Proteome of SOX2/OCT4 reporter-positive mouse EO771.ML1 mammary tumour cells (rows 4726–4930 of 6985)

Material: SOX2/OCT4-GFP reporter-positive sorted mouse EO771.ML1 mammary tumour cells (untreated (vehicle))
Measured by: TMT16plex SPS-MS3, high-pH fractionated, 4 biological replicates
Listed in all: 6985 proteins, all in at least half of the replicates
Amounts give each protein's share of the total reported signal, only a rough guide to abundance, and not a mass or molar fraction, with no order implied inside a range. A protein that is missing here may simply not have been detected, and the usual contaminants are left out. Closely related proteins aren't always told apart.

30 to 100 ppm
9130401M01Rik Uncharacterized protein C8orf76 homolog
Abcd1 ATP-binding cassette sub-family D member 1
Abcg1 ATP-binding cassette sub-family G member 1
Abhd10 Palmitoyl-protein thioesterase ABHD10, mitochondrial
Actbl2 Beta-actin-like protein 2
Adamtsl3 ADAMTS-like 3
Adcy3 Adenylate cyclase type 3
Agfg1 Arf-GAP domain and FG repeat-containing protein 1
Agpat3 1-acyl-sn-glycerol-3-phosphate acyltransferase gamma
Aifm2 Ferroptosis suppressor protein 1
Ano10 Anoctamin-10
Aptx Aptx protein
Asf1a Histone chaperone ASF1A
Atf6 Cyclic AMP-dependent transcription factor ATF-6 alpha
Atox1 Copper transport protein ATOX1
Atp13a3 Polyamine-transporting ATPase 13A3
Atp5mg ATP synthase F(0) complex subunit g, mitochondrial
ATP6 ATP synthase subunit a
Atp6ap2 Renin/prorenin receptor
Atp6v1g1 V-type proton ATPase subunit G
B3glct Beta-1,3-glucosyltransferase
Babam1 BRISC and BRCA1-A complex member 1
Bckdhb 2-oxoisovalerate dehydrogenase subunit beta, mitochondrial
Bcl9l B-cell CLL/lymphoma 9-like protein
Bet1 BET1 homolog
Cabin1 Calcineurin binding protein 1, isoform CRA_a
Casp6 Uncharacterized protein
Cbx4 E3 SUMO-protein ligase CBX4
Ccdc50 Coiled-coil domain-containing protein 50
Ccdc6 Coiled-coil domain-containing protein 6
Ccm2 Cerebral cavernous malformations protein 2 homolog
Ccp110 Centriolar coiled-coil protein of 110 kDa
Cenpq Centromere protein Q
Clcn7 Chloride channel protein
Cmc2 COX assembly mitochondrial protein 2 homolog
Cnpy3 Protein canopy homolog 3
Coil Coilin
Csnk1g3 Casein kinase I isoform gamma-3
Ctbs Chitobiase, di-N-acetyl-, isoform CRA_a
Cwc27 Spliceosome-associated protein CWC27 homolog
Ddi2 Protein DDI1 homolog 2
Dffa DNAation factor, alpha subunit
Dgat1 Diacylglycerol O-acyltransferase 1
Dhx34 DEAH (Asp-Glu-Ala-His) box polypeptide 34
Dhx40 Probable ATP-dependent RNA helicase DHX40
Dnajc15 DnaJ homolog subfamily C member 15
Dnase2a Deoxyribonuclease II alpha
Dtd2 D-aminoacyl-tRNA deacylase 2
Efnb1 Ephrin-B1
Elp6 Elongator complex protein 6
Emsy BRCA2-interacting transcriptional repressor EMSY
Ephb4 Ephrin type-B receptor 4
Etv6 Uncharacterized protein
Evi5 Ecotropic viral integration site 5 protein
Faah Amidase domain-containing protein
Fam171a1 Family with sequence similarity 171, member A1
Fas Tumor necrosis factor receptor superfamily member 6
Fbxo11 F-box only protein 11
Fbxo6 F-box only protein 6
Fbxo7 F-box only protein 7
Fibp Acidic fibroblast growth factor intracellular-binding protein
Flvcr1 Choline/ethanolamine transporter FLVCR1
Fmc1 Protein FMC1 homolog
Fnip1 Folliculin-interacting protein 1
Fntb Protein farnesyltransferase subunit beta
Frmd8 FERM domain-containing protein 8
Gdpd1 Lysophospholipase D GDPD1
Gid8 Glucose-induced degradation protein 8 homolog
Gpalpp1 GPALPP motifs-containing protein 1
Gsk3a Glycogen synthase kinase-3 alpha
Gtf2h4 General transcription factor IIH subunit 4
Gtpbp10 GTP-binding protein 10
H2afy2 Histone H2A
Hax1 HCLS1-associated protein X-1
Hmgn2 Hmgn2 protein
Hnrnph3 Heterogeneous nuclear ribonucleoprotein H3
Hsf1 Heat shock factor protein 1
Hvcn1 Voltage-gated hydrogen channel 1
Irak4 Interleukin-1 receptor-associated kinase 4
Itga3 Integrin alpha-3
Kdm4a Lysine-specific demethylase 4A
Klhdc10 Kelch domain-containing protein 10
Lancl1 Glutathione S-transferase LANCL1
Lemd2 LEM domain-containing protein 2
Llgl1 Lethal(2) giant larvae protein homolog 1
Lmf2 Lipase maturation factor 2
Lmtk2 Serine/threonine-protein kinase LMTK2
Lrrc8c Volume-regulated anion channel subunit LRRC8C
Lsm10 U7 snRNA-associated Sm-like protein LSm10
Lsm5 U6 snRNA-associated Sm-like protein LSm5
Marchf6 E3 ubiquitin-protein ligase MARCHF6
Mbnl3 Muscleblind-like 3 (Drosophila), isoform CRA_b
Mettl17 Methyltransferase-like protein 17, mitochondrial
Mmab Corrinoid adenosyltransferase MMAB
Mnd1 Meiotic nuclear division protein 1 homolog
Mphosph6 M-phase phosphoprotein 6
Mrpl44 Large ribosomal subunit protein mL44
Mrpl49 Large ribosomal subunit protein mL49
Mrpl53 Large ribosomal subunit protein mL53
Mrps12 Small ribosomal subunit protein uS12m
Mtfp1 Uncharacterized protein
Mylk Myosin light chain kinase, smooth muscle
Naa20 N-alpha-acetyltransferase 20
Nd5 NADH-ubiquinone oxidoreductase chain 5
Ndufs5 NADH dehydrogenase [ubiquinone] iron-sulfur protein 5
Nek1 Nek1 protein
Nelfcd Negative elongation factor D
Nfib Nuclear factor 1
Nfyb Nuclear transcription factor Y subunit beta
Nmes1 Normal mucosa of esophagus-specific gene 1 protein
Nol12 Nucleolar protein 12
Notch1 Neurogenic locus notch homolog protein 1
Nsmaf Uncharacterized protein
Nup35 Nucleoporin NUP35
Nup62 Nsp1_C domain-containing protein
Ociad2 OCIA domain-containing protein 2
Ogg1 N-glycosylase/DNA lyase
Oxa1l Uncharacterized protein
P2rx4 P2X purinoceptor
P3h3 Prolyl 3-hydroxylase 3
Palld Palladin isoform
Pam Peptidyl-glycine alpha-amidating monooxygenase
Pcif1 RIKEN cDNA F730014I05
Pex11b Peroxisomal membrane protein 11B
Phc1 Polyhomeotic-like protein 1
Phf20 Phf20 protein
Phka1 Phosphorylase b kinase regulatory subunit
Pias4 Uncharacterized protein
Pigt Uncharacterized protein
Plcd1 Phosphoinositide phospholipase C
Pmvk Phosphomevalonate kinase
Polr2d DNA-directed RNA polymerase II subunit RPB4
Ppp1r14b Protein phosphatase 1 regulatory subunit 14B
Ppp1r8 Nuclear inhibitor of protein phosphatase 1
Ppt1 Palmitoyl-protein thioesterase
Psme3ip1 PSME3-interacting protein
Psmg1 Proteasome assembly chaperone 1
Pttg1ip Pituitary tumor-transforming gene 1 protein-interacting protein
Pusl1 tRNA pseudouridine synthase-like 1
Pym1 Partner of Y14 and mago
Rab27b RAB27b, member RAS oncogene family
Rab33b Uncharacterized protein
Rab43 Ras-related protein Rab-43
Rab4b RAB4B, member RAS oncogene family
Rabl3 Rab-like protein 3
Rassf8 Ras association domain-containing protein 8
Rbis Ribosomal biogenesis factor
Rdh14 Retinol dehydrogenase 14
Rfk Riboflavin kinase
Rfwd2 Ring finger and WD repeat domain 2
Rlim E3 ubiquitin-protein ligase RLIM
Rnaseh1 Ribonuclease H1
Rnf126 RING-type domain-containing protein
Rnf13 RING-type domain-containing protein
Rplp1 Large ribosomal subunit protein P1
Rufy3 Protein RUFY3
Samd4b Protein Smaug homolog 2
Sgo1 Shugoshin 1
Six4 Homeobox protein SIX4
Slc35b2 Adenosine 3'-phospho 5'-phosphosulfate transporter 1
Slc39a14 Metal cation symporter ZIP14
Sncb Beta-synuclein
Snrpd1 Small nuclear ribonucleoprotein Sm D1
Spata2 Spermatogenesis-associated protein 2
Spc24 Kinetochore protein Spc24
Srrm1 Serine/arginine repetitive matrix protein 1
Sufu Suppressor of fused homolog
Szrd1 SUZ domain-containing protein 1
Tbc1d25 TBC1 domain family member 25
Tfap2a Transcription factor AP-2, alpha, isoform CRA_e
Tfb1m Dimethyladenosine transferase 1, mitochondrial
Timp2 Metalloproteinase inhibitor 2
Tmem194 Nuclear envelope integral membrane protein 1
Tmem230 Transmembrane protein 230
Tmem33 Transmembrane protein 33
Tmem97 Sigma intracellular receptor 2
Tmppe Transmembrane protein with metallophosphoesterase domain
Tnks Poly [ADP-ribose] polymerase tankyrase-1
Tollip Toll-interacting protein
Trim3 Tripartite motif-containing protein 3
Trim65 E3 ubiquitin-protein ligase TRIM65
Trpc4ap Short transient receptor potential channel 4-associated protein
Trpm7 Transient receptor potential cation channel, subfamily M, member 7
Tspan4 Tetraspanin-4
Tsta3 Tissue specific transplantation antigen P35B
Tti1 TELO2-interacting protein 1 homolog
Ttk Dual specificity protein kinase TTK
Txndc15 Thioredoxin domain-containing protein 15
Tyw5 tRNA wybutosine-synthesizing protein 5
Ube2h Ubiquitin-conjugating enzyme E2 H
Unc119b Protein unc-119 homolog B
Uqcrq Cytochrome b-c1 complex subunit 8
Urod Uroporphyrinogen decarboxylase
Usf1 USF1 protein
Usp32 Ubiquitin carboxyl-terminal hydrolase 32
Utp23 rRNA-processing protein UTP23 homolog
Uxs1 UDP-glucuronic acid decarboxylase 1
Wdr41 WD repeat-containing protein 41
Wdr59 GATOR2 complex protein WDR59
Wipf1 WAS/WASL-interacting protein family member 1
Yeats4 YEATS domain-containing protein 4
Zbtb7a Zinc finger and BTB domain-containing protein 7A
Zcchc17 Uncharacterized protein
Zfand5 AN1-type zinc finger protein 5
Zfyve9 Zinc finger FYVE domain-containing protein